CRYL1 – Lambda-crystallin homolog in Bos taurus

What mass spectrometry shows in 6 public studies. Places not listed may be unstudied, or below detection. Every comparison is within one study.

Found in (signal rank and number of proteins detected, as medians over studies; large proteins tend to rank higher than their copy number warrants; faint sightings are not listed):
* kidney [#470 of 5200 (1 study)]
* submandibular gland [#430 of 3100 (1 study)]
* arcuate nucleus [#980 of 4300 (1 study)]
* anterior pituitary [#1000 of 3800 (1 study)]
* rumen epithelium [#1800 of 3000 (1 study)]
* myoblasts [#3100 of 4800 (1 study)]